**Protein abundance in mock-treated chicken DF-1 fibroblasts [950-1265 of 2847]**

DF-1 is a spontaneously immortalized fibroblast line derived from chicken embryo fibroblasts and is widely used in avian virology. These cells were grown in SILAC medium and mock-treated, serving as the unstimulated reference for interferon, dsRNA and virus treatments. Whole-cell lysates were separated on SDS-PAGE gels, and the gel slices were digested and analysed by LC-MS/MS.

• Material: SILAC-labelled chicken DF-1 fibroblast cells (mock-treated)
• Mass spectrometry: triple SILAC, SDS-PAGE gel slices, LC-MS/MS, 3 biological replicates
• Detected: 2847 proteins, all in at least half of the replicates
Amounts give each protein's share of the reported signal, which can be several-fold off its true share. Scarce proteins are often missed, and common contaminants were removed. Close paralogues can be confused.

Rank,Id,Description,Abundance (ppm),Seen in
950,XP_046755479.1,AP-1 complex subunit gamma-1 isoform X1,71,3/3
951,XP_414824.5,"serine hydroxymethyltransferase, cytosolic",71,3/3
952,XP_046755378.1,solute carrier family 12 member 4 isoform X2,71,3/3
953,NP_989565.1,guanine nucleotide-binding protein subunit alpha-11,71,3/3
954,NP_001264466.1,"glutathione S-transferase 3, mitochondrial",71,2/3
955,BLMH,Bleomycin hydrolase,71,3/3
956,XP_025001581.1,dnaJ homolog subfamily B member 1 isoform X1,70,3/3
957,NP_989848.1,structural maintenance of chromosomes protein 3,70,3/3
958,XP_040534561.1,ER membrane protein complex subunit 2 isoform X1,70,3/3
959,NP_001376221.1,cartilage-associated protein precursor,70,3/3
960,XP_046758653.1,unconventional myosin-XVIIIa isoform X1,69,3/3
961,XP_015139333.1,tubulin-specific chaperone C,69,3/3
962,NP_001012910.1,succinate--CoA ligase,69,3/3
963,NP_001006449.1,signal recognition particle subunit SRP72,69,3/3
964,XP_040561828.1,"28S ribosomal protein S22, mitochondrial isoform X3",69,3/3
965,NP_001034578.1,vesicle-associated membrane protein 3,69,3/3
966,NP_001025825.2,septin-5 isoform 1,69,3/3
967,SSRP1,FACT complex subunit SSRP1,69,3/3
968,XP_046755362.1,nuclear transport factor 2 isoform X1,69,3/3
969,XP_046799681.1,titin isoform X1,69,2/3
970,XP_015155541.2,peptidyl-prolyl cis-trans isomerase FKBP8 isoform X3,69,3/3
971,RAB18,Ras-related protein Rab-18,68,3/3
972,XP_040507309.1,E3 ubiquitin-protein ligase UBR4 isoform X5,68,3/3
973,PGP,Glycerol-3-phosphate phosphatase,68,3/3
974,NP_989542.2,superoxide dismutase,67,3/3
975,SH3GL1/SH3GL2,Endophilin-A2,67,3/3
976,XP_015137508.2,dnaJ homolog subfamily C member 1,67,3/3
977,SBDS,Ribosome maturation protein SBDS,67,3/3
978,NP_001307351.1,interferon-induced protein with tetratricopeptide repeats 5,67,3/3
979,XP_025007227.1,serine/threonine-protein phosphatase 2B catalytic subunit beta isoform isoform X7,67,3/3
980,XP_015130996.1,mevalonate kinase,67,3/3
981,XP_046761853.1,"NAD(P) transhydrogenase, mitochondrial isoform X3",67,3/3
982,XP_040508685.1,peptidyl-prolyl cis-trans isomerase FKBP5 isoform X1,67,2/3
983,XP_015134204.2,nucleolar RNA helicase 2,67,3/3
984,NP_001258454.1,selenocysteine lyase,66,3/3
985,XP_001233639.1,"elongation factor G, mitochondrial isoform X1",66,3/3
986,NP_001264603.1,cleavage and polyadenylation specificity factor subunit 5,66,3/3
987,COL6A2,Collagen alpha-2(VI) chain,66,3/3
988,XP_422671.2,serine/threonine-protein kinase PAK 2,66,3/3
989,XP_040563020.1,cytoplasmic dynein 1 light intermediate chain 2 isoform X3,66,3/3
990,XP_004941113.2,"inorganic pyrophosphatase 2, mitochondrial isoform X2",66,3/3
991,NP_001006443.1,ADP/ATP translocase 1,66,3/3
992,NP_001012932.1,signal transducer and activator of transcription 1-alpha/beta,66,3/3
993,XP_015134943.1,far upstream element-binding protein 3 isoform X5,65,3/3
994,CHORDC1,Cysteine and histidine-rich domain-containing protein 1,65,3/3
995,P32882,Tubulin beta-2 chain,65,3/3
996,XP_040507491.1,U5 small nuclear ribonucleoprotein 200 kDa helicase,64,3/3
997,NP_001026495.1,SAP domain-containing ribonucleoprotein isoform 1,64,3/3
998,NP_001074333.2,Golgi SNAP receptor complex member 2,64,3/3
999,XP_046757103.1,coronin-1C isoform X2,64,3/3
1000,XP_015151715.2,band 4.1-like protein 1 isoform X3,64,2/3
1001,XP_046756333.1,GTP-binding protein SAR1b isoform X1,64,3/3
1002,RPLP1,Large ribosomal subunit protein P1,64,3/3
1003,XP_046757100.1,"N-alpha-acetyltransferase 25, NatB auxiliary subunit isoform X3",64,3/3
1004,XP_424693.2,calcium load-activated calcium channel isoform X1,63,3/3
1005,S100A6,Protein S100-A6,63,3/3
1006,TPM2,Tropomyosin beta chain,63,3/3
1007,XP_417455.4,transmembrane 9 superfamily member 4,63,3/3
1008,NP_989758.1,GDP-fucose protein O-fucosyltransferase 1 precursor,63,3/3
1009,XP_040502867.2,PDZ and LIM domain protein 7 isoform X1,63,2/3
1010,XP_040560244.1,UBX domain-containing protein 4 isoform X3,63,3/3
1011,XP_422831.3,acetyl-coenzyme A transporter 1,62,3/3
1012,NP_001026285.1,chloride intracellular channel protein 2,62,3/3
1013,XP_015148340.2,aminoacylase-1 isoform X2,62,3/3
1014,XP_024999372.2,protoporphyrinogen oxidase,62,3/3
1015,ADSL,Adenylosuccinate lyase,62,3/3
1016,SMC2,Structural maintenance of chromosomes protein 2,62,3/3
1017,NP_001264937.1,dnaJ homolog subfamily C member 5,62,3/3
1018,XP_015155849.1,coatomer subunit zeta-1 isoform X2,62,3/3
1019,XP_040508981.1,plasma membrane calcium-transporting ATPase 4 isoform X2,62,2/3
1020,NP_001264845.2,mRNA turnover protein 4 homolog,62,3/3
1021,XP_040520949.1,probable ubiquitin carboxyl-terminal hydrolase FAF-X isoform X4,62,3/3
1022,XP_046759301.1,hexokinase-2 isoform X2,62,3/3
1023,XP_417028.2,"N-alpha-acetyltransferase 16, NatA auxiliary subunit isoform X2",62,3/3
1024,XP_046760552.1,nicalin isoform X2,62,3/3
1025,NP_001264835.1,26S proteasome non-ATPase regulatory subunit 10,61,3/3
1026,XP_046790108.1,"dol-P-Man:Man(7)GlcNAc(2)-PP-Dol alpha-1,6-mannosyltransferase isoform X1",61,3/3
1027,NP_001025722.2,LRP chaperone MESD precursor,61,3/3
1028,NP_001026385.1,glia maturation factor beta,61,3/3
1029,XP_046782998.1,elongation factor 1-delta isoform X8,61,3/3
1030,CYRIA,CYFIP-related Rac1 interactor A,61,3/3
1031,XP_046761287.1,calpastatin isoform X13,60,2/3
1032,XP_003642240.1,translation initiation factor eIF-2B subunit alpha,60,3/3
1033,XP_046797590.1,CD151 antigen isoform X1,60,3/3
1034,XP_421073.2,FAS-associated death domain protein,60,3/3
1035,XP_040506807.1,RNA-binding protein 39 isoform X3,60,2/3
1036,NP_001264306.1,3-mercaptopyruvate sulfurtransferase,60,3/3
1037,NP_001376476.2,coronin-1B,60,3/3
1038,XP_015144836.1,nck-associated protein 1 isoform X4,60,3/3
1039,NP_001185577.1,cystatin B (stefin B),60,2/3
1040,XP_419125.4,proteasome assembly chaperone 2,59,3/3
1041,NP_001006441.1,membrane-associated progesterone receptor component 2,59,3/3
1042,NP_001161203.2,thiosulfate sulfurtransferase,59,3/3
1043,XP_040556717.1,7-dehydrocholesterol reductase isoform X1,59,3/3
1044,NP_001026754.1,"NADH dehydrogenase [ubiquinone] flavoprotein 1, mitochondrial",59,3/3
1045,XP_040513141.1,"DNA replication licensing factor MCM7-like, partial",59,3/3
1046,XP_040508561.1,"28S ribosomal protein S29, mitochondrial",59,3/3
1047,XP_417754.1,four and a half LIM domains protein 3 isoform X3,59,3/3
1048,XP_420194.1,FUN14 domain-containing protein 2 isoform X2,58,3/3
1049,XP_046797416.1,RAC-alpha serine/threonine-protein kinase isoform X2,58,3/3
1050,XP_040512770.1,CD2 antigen cytoplasmic tail-binding protein 2,58,3/3
1051,NP_001074334.2,sorcin isoform a,58,2/3
1052,XP_046795274.1,microsomal glutathione S-transferase 1 isoform X1,58,3/3
1053,NP_001180504.1,importin subunit alpha-4,58,3/3
1054,XP_040553206.1,syntaxin-7 isoform X1,58,3/3
1055,XP_046798644.1,suppressor of fused homolog isoform X4,58,2/3
1056,CDH13,Cadherin-13,58,3/3
1057,MAP2K2,Dual specificity mitogen-activated protein kinase kinase 2,57,3/3
1058,XP_015134601.1,CCR4-NOT transcription complex subunit 1 isoform X10,57,3/3
1059,XP_040508547.1,cystathionine beta-synthase-like protein isoform X4,57,3/3
1060,NP_001026643.2,splicing factor 3A subunit 1,57,3/3
1061,NP_001182352.1,protein MEMO1,57,3/3
1062,DNAJC3,DnaJ homolog subfamily C member 3,57,3/3
1063,XP_025006487.1,serine/arginine-rich splicing factor 5a isoform X1,57,3/3
1064,XP_015154548.1,MAP kinase-activated protein kinase 2,57,3/3
1065,ZC3H15,Zinc finger CCCH domain-containing protein 15,57,3/3
1066,NAE1,NEDD8-activating enzyme E1 regulatory subunit,57,3/3
1067,NP_001006550.1,replication factor C subunit 4,57,3/3
1068,XP_417426.2,pre-mRNA-processing factor 6,56,3/3
1069,RAB5B,Ras-related protein Rab-5B,56,3/3
1070,XP_015151799.2,ubiquitin-conjugating enzyme E2 variant 1 isoform X1,56,2/3
1071,NP_001026639.2,phosphomannomutase 2,56,3/3
1072,ACO1,Cytoplasmic aconitate hydratase,56,3/3
1073,XP_046756699.1,exportin-6 isoform X3,56,3/3
1074,NP_001273092.1,mitochondrial import inner membrane translocase subunit TIM44,56,3/3
1075,XP_422386.1,dnaJ homolog subfamily B member 4,56,3/3
1076,NP_990406.1,ubiquitin-ribosomal protein eL40 fusion protein,56,3/3
1077,NP_001384304.1,cyclin-dependent kinase 6 isoform 2,56,3/3
1078,NP_001006408.1,sorting nexin-3,56,3/3
1079,XP_015142572.1,RNA-binding protein 25 isoform X1,55,3/3
1080,XP_001232616.1,mitogen-activated protein kinase 14 isoform X1,55,3/3
1081,XP_015155127.1,tubulin gamma-1 chain isoform X4,55,3/3
1082,XP_040552238.1,glycerol-3-phosphate dehydrogenase 1-like protein isoform X2,55,3/3
1083,NP_989661.1,peptidyl-prolyl cis-trans isomerase FKBP1A,55,3/3
1084,XP_040503468.1,BRCA2-interacting transcriptional repressor EMSY isoform X8,55,3/3
1085,XP_015139201.1,exportin-5 isoform X3,55,3/3
1086,CSK,Tyrosine-protein kinase CSK,55,3/3
1087,XP_418370.1,V-type proton ATPase subunit C 1,55,3/3
1088,H3-IX,Histone H3.3,55,3/3
1089,NP_001025975.1,"eukaryotic translation initiation factor 1A, X-chromosomal",55,3/3
1090,XP_040563032.1,kelch domain-containing protein 4 isoform X2,55,3/3
1091,XP_420732.1,transmembrane protein 33,55,3/3
1092,XP_046755203.1,dnaJ homolog subfamily A member 4 isoform X2,55,3/3
1093,XP_046793441.1,copine-3,55,3/3
1094,NP_001006160.2,oxidized purine nucleoside triphosphate hydrolase,54,2/3
1095,XP_001232935.1,splicing factor 3A subunit 3,54,3/3
1096,XP_040556994.2,serine/threonine-protein kinase VRK1 isoform X11,54,3/3
1097,XP_414440.3,ADP-ribosylation factor-like protein 8B isoform X1,54,3/3
1098,XP_419862.6,phosphoacetylglucosamine mutase,54,3/3
1099,XP_046780318.1,serpin B6 isoform X2,54,3/3
1100,XP_046760576.1,"branched-chain-amino-acid aminotransferase, cytosolic isoform X3",53,3/3
1101,XP_040504477.1,chromodomain-helicase-DNA-binding protein 4 isoform X12,53,3/3
1102,XP_425786.2,"adenylate kinase 2, mitochondrial isoform X2",53,3/3
1103,XP_418863.1,ras-related protein Ral-A,53,3/3
1104,TMLHE,"Trimethyllysine dioxygenase, mitochondrial",53,3/3
1105,SKP1,S-phase kinase-associated protein 1,53,3/3
1106,XP_015134526.1,secretory carrier-associated membrane protein 2,53,3/3
1107,SCP2,Sterol carrier protein 2,53,3/3
1108,XP_015151536.2,pre-rRNA-processing protein TSR1 homolog,53,3/3
1109,XP_003640457.1,DCC-interacting protein 13-beta,53,3/3
1110,XP_040506657.1,regulation of nuclear pre-mRNA domain-containing protein 1B isoform X2,52,3/3
1111,XP_015131186.1,clathrin heavy chain 2 isoform X10,52,3/3
1112,XP_046756273.1,drebrin isoform X4,52,2/3
1113,CHMP2A,Charged multivesicular body protein 2a,52,3/3
1114,XP_423512.2,translation initiation factor eIF-2B subunit delta isoform X1,52,3/3
1115,XP_425052.2,sorting nexin-1 isoform X2,52,3/3
1116,XP_422085.1,ras-related protein Ral-B,52,3/3
1117,NP_001026458.3,"carnitine O-palmitoyltransferase 2, mitochondrial precursor",52,3/3
1118,XP_004947602.1,protein DDI1 homolog 2 isoform X2,52,3/3
1119,ITPA,Inosine triphosphate pyrophosphatase,52,3/3
1120,XP_015153065.1,CTP synthase 1 isoform X2,51,3/3
1121,XP_015152800.3,serine/threonine-protein phosphatase 2A 55 kDa regulatory subunit B alpha isoform isoform X1,51,2/3
1122,XP_040556483.1,reticulon-1 isoform X3,51,2/3
1123,XP_046798921.1,"short/branched chain specific acyl-CoA dehydrogenase, mitochondrial isoform X2",51,3/3
1124,PPP1CB,Serine/threonine-protein phosphatase PP1-beta catalytic subunit,51,3/3
1125,NP_001383797.1,dolichyl-diphosphooligosaccharide--protein glycosyltransferase subunit STT3B isoform 1,51,3/3
1126,SEC62,Translocation protein SEC62,51,3/3
1127,XP_046798929.1,"enoyl-CoA hydratase, mitochondrial isoform X1",51,3/3
1128,XP_024998137.1,protein NDRG3 isoform X2,51,3/3
1129,XP_015137168.2,anillin isoform X1,51,3/3
1130,XP_046758315.1,phosphoserine phosphatase isoform X1,51,3/3
1131,XP_040554388.1,sorting nexin-9 isoform X5,51,3/3
1132,XP_040502971.1,transcriptional activator protein Pur-alpha,51,3/3
1133,XP_415059.2,"tricarboxylate transport protein, mitochondrial isoform X2",51,3/3
1134,NP_001376321.1,probable ATP-dependent RNA helicase DDX46,50,3/3
1135,XP_416138.4,early endosome antigen 1 isoform X2,50,2/3
1136,XP_015133608.1,DNA mismatch repair protein Msh2,50,3/3
1137,XP_040554790.1,prefoldin subunit 3 isoform X1,50,3/3
1138,XP_046794723.1,Golgi resident protein GCP60 isoform X1,50,3/3
1139,NP_001264809.1,small ribosomal subunit protein uS14,50,2/3
1140,NP_001006141.1,succinate--CoA ligase,50,3/3
1141,XP_046786413.1,B-cell receptor-associated protein 29 isoform X1,50,3/3
1142,NP_001264999.1,ubiquitin-like-conjugating enzyme ATG3,50,3/3
1143,NP_001026711.1,ubiquitin-conjugating enzyme E2 K,50,3/3
1144,NP_001185541.1,ER membrane protein complex subunit 3,50,3/3
1145,XP_040558828.1,nucleolysin TIAR isoform X5,49,3/3
1146,XP_001232214.3,"39S ribosomal protein L12, mitochondrial",49,3/3
1147,NP_001035209.1,BRI3-binding protein precursor,49,3/3
1148,XP_015131917.1,starch-binding domain-containing protein 1 isoform X1,49,3/3
1149,NP_001382841.1,tetraspanin-3,49,3/3
1150,XP_040553712.1,serine/threonine-protein phosphatase 2A 56 kDa regulatory subunit delta isoform isoform X5,49,3/3
1151,NP_001034352.3,ribosomal L1 domain-containing protein 1,49,3/3
1152,XP_004937254.1,nuclear pore complex protein Nup155,49,3/3
1153,XP_015136410.2,tripeptidyl-peptidase 1,49,3/3
1154,XP_416963.2,protein O-glucosyltransferase 2,48,3/3
1155,NP_989923.3,caspase-8,48,3/3
1156,XP_040552086.1,protein HGH1 homolog isoform X2,48,3/3
1157,XP_015136245.2,phosphatidylinositol-binding clathrin assembly protein isoform X9,48,3/3
1158,HAGH,"Hydroxyacylglutathione hydrolase, mitochondrial",48,3/3
1159,XP_418632.2,glycylpeptide N-tetradecanoyltransferase 2,48,3/3
1160,XP_040505509.1,luc7-like protein 3 isoform X14,48,3/3
1161,XP_418564.3,"presequence protease, mitochondrial",48,3/3
1162,NP_001264436.2,3-keto-steroid reductase/17-beta-hydroxysteroid dehydrogenase 7 isoform 2,48,3/3
1163,XP_004938515.3,cytoplasmic FMR1-interacting protein 1 isoform X4,48,2/3
1164,XP_046796048.1,long-chain-fatty-acid--CoA ligase 1 isoform X1,48,3/3
1165,XP_420616.4,sulfotransferase 1 family member D1,48,3/3
1166,NP_001026673.2,dnaJ homolog subfamily C member 7,48,3/3
1167,ACP1,Low molecular weight phosphotyrosine protein phosphatase,48,3/3
1168,XP_421735.4,arsenite methyltransferase isoform X2,48,3/3
1169,XP_046756376.1,transcription elongation regulator 1 isoform X12,48,3/3
1170,XP_424380.2,erlin-2,47,3/3
1171,XP_001231545.2,ribonucleoside-diphosphate reductase subunit M2,47,3/3
1172,XP_046763939.1,SUN domain-containing protein 2,47,3/3
1173,XP_015144277.2,MMS19 nucleotide excision repair protein homolog isoform X1,47,3/3
1174,XP_046796910.1,nucleoporin-62 C-terminal-like protein isoform X2,47,3/3
1175,XP_004935237.1,programmed cell death protein 6 isoform X1,47,2/3
1176,TARDBP,TAR DNA-binding protein 43,47,3/3
1177,XP_015135985.1,protein farnesyltransferase/geranylgeranyltransferase type-1 subunit alpha isoform X2,47,3/3
1178,NP_001264273.1,small ribosomal subunit protein eS24 isoform 3,47,3/3
1179,XP_015143119.1,striatin-3 isoform X3,47,3/3
1180,NP_001383417.1,histone acetyltransferase type B catalytic subunit isoform 4,47,3/3
1181,XP_004936715.1,cAMP-dependent protein kinase catalytic subunit beta isoform X11,47,2/3
1182,XP_423253.5,methylosome subunit pICln,47,3/3
1183,XP_015130124.1,RNA-binding protein 8A,47,3/3
1184,CSNK1A1,Casein kinase I isoform alpha,47,3/3
1185,XP_414364.3,protein transport protein Sec61 subunit alpha,46,3/3
1186,XP_046759165.1,protein RCC2,46,3/3
1187,XP_046761571.1,"28S ribosomal protein S27, mitochondrial isoform X2",46,3/3
1188,XP_415925.1,thioredoxin domain-containing protein 17,46,3/3
1189,XP_015133730.1,serine/threonine-protein kinase 26 isoform X1,46,3/3
1190,NP_001265279.1,thymidylate kinase,46,3/3
1191,XP_420317.3,long-chain-fatty-acid--CoA ligase 4 isoform X2,46,3/3
1192,NP_001026459.1,delta(24)-sterol reductase,46,3/3
1193,XP_040510782.1,MYG1 exonuclease,46,3/3
1194,XP_420313.3,calpain-6,46,3/3
1195,IGF2BP3,Insulin-like growth factor 2 mRNA-binding protein 3,46,3/3
1196,NP_001026757.2,CDK5 regulatory subunit-associated protein 3,45,3/3
1197,XP_420547.1,estradiol 17-beta-dehydrogenase 11,45,3/3
1198,NP_001305382.1,synaptogyrin-2,45,3/3
1199,XP_417247.3,signal peptidase complex subunit 2 isoform X1,45,3/3
1200,XP_046797722.1,sec1 family domain-containing protein 1 isoform X1,45,3/3
1201,CRK,Adapter molecule crk,45,3/3
1202,NP_001026597.2,osteoclast-stimulating factor 1,45,3/3
1203,XP_001234108.1,beta-catenin-like protein 1 isoform X1,45,3/3
1204,XP_015134631.1,guanine nucleotide-binding protein G(o) subunit alpha isoform X1,45,3/3
1205,NP_001026394.3,erlin-1,44,3/3
1206,NP_001376506.1,"stomatin-like protein 2, mitochondrial",44,3/3
1207,XP_040510898.1,phosphatidylinositol 5-phosphate 4-kinase type-2 gamma,44,3/3
1208,XP_040506661.1,mRNA export factor isoform X2,44,3/3
1209,XP_040562243.1,tropomodulin-3 isoform X1,44,3/3
1210,XP_004944340.1,"carbonic anhydrase 5A, mitochondrial isoform X1",44,3/3
1211,XP_015150128.2,heme oxygenase 2 isoform X2,44,2/3
1212,NP_001384124.1,protein NOXP20,44,3/3
1213,NP_001026047.2,nucleolar complex protein 2 homolog,44,3/3
1214,XP_015129143.1,uncharacterized protein LOC107049862,44,3/3
1215,XP_040505614.1,envoplakin isoform X1,44,2/3
1216,XP_040508302.1,vacuolar protein sorting-associated protein 45 isoform X1,44,3/3
1217,NP_001264579.1,adenine phosphoribosyltransferase isoform 2,44,2/3
1218,XP_424846.3,phosphoserine aminotransferase isoform X1,44,2/3
1219,METAP1,Methionine aminopeptidase 1,44,3/3
1220,XP_040556056.1,drebrin-like protein isoform X2,44,3/3
1221,ITGA6,Integrin alpha-6,43,3/3
1222,XP_025001344.2,protein canopy homolog 2,43,3/3
1223,XP_015148694.1,"CCA tRNA nucleotidyltransferase 1, mitochondrial isoform X2",43,3/3
1224,XP_046756201.1,LIM and cysteine-rich domains protein 1 isoform X2,43,3/3
1225,NP_001026018.2,cysteine desulfurase,43,3/3
1226,NP_001012619.1,RNA-binding protein FXR1,43,2/3
1227,XP_024998718.2,pyridoxal phosphate homeostasis protein isoform X2,43,3/3
1228,XP_015150200.1,"peroxisomal 2,4-dienoyl-CoA reductase [(3E)-enoyl-CoA-producing] isoform X2",43,3/3
1229,NUBP2,Cytosolic Fe-S cluster assembly factor NUBP2,43,3/3
1230,XP_025006134.2,protein transport protein Sec24D isoform X2,43,3/3
1231,XP_419576.6,nuclear pore complex protein Nup133,43,3/3
1232,XP_046780063.1,protein DEK isoform X6,43,3/3
1233,NP_001026005.2,protein phosphatase methylesterase 1,43,3/3
1234,XP_003641098.2,protein phosphatase 1G isoform X1,42,3/3
1235,XP_025001584.2,PDZ domain-containing protein GIPC1,42,3/3
1236,XP_423959.3,prenylcysteine oxidase 1,42,3/3
1237,XP_015151546.3,GPI transamidase component PIG-S,42,3/3
1238,DENR,Density-regulated protein,42,3/3
1239,BSG,Basigin,42,3/3
1240,XP_046786983.1,"1-phosphatidylinositol 4,5-bisphosphate phosphodiesterase delta-1 isoform X5",42,3/3
1241,NP_001185570.2,cytosolic Fe-S cluster assembly factor NUBP1,42,3/3
1242,XP_040513169.1,proteolipid protein 2,42,3/3
1243,NP_001382842.1,ras-related protein Rab-27A,42,3/3
1244,NP_001383621.1,transcription elongation factor A protein 1 isoform 2,41,3/3
1245,XP_040554600.1,protein diaphanous homolog 2 isoform X7,41,3/3
1246,NP_001344436.1,phosphatidylinositol-3-phosphatase SAC1 isoform 1,41,3/3
1247,XP_040510757.1,LIM domain and actin-binding protein 1 isoform X2,41,3/3
1248,XP_004948460.2,prefoldin subunit 2 isoform X1,41,3/3
1249,DAD1,Dolichyl-diphosphooligosaccharide--protein glycosyltransferase subunit DAD1,41,3/3
1250,XP_003642054.1,cAMP-dependent protein kinase type II-alpha regulatory subunit isoform X1,41,3/3
1251,TOLLIP,Toll-interacting protein,41,3/3
1252,NP_001383207.1,ubiquitin recognition factor in ER-associated degradation protein 1 isoform 2,41,3/3
1253,XP_422548.2,geranylgeranyl transferase type-2 subunit beta isoform X1,41,3/3
1254,XP_040508399.1,rho guanine nucleotide exchange factor 2,41,3/3
1255,XP_040512749.1,FACT complex subunit SPT16 isoform X1,41,3/3
1256,XP_046760158.1,peptidyl-prolyl cis-trans isomerase-like 1 isoform X2,41,3/3
1257,PARK7,Protein/nucleic acid deglycase DJ-1,41,3/3
1258,XP_418047.4,bystin,41,3/3
1259,HPCAL1,Hippocalcin-like protein 1,40,2/3
1260,XP_420536.2,ras GTPase-activating protein-binding protein 2 isoform X1,40,3/3
1261,XP_015155422.1,cold-inducible RNA-binding protein isoform X3,40,3/3
1262,XP_046755045.1,"deoxyuridine 5-triphosphate nucleotidohydrolase, mitochondrial isoform X1",40,3/3
1263,XP_046795597.1,nuclear pore complex protein Nup50 isoform X1,40,3/3
1264,XP_419802.3,translocation protein SEC63 homolog,40,3/3
1265,XP_046756188.1,NEDD8-activating enzyme E1 catalytic subunit isoform X4,40,3/3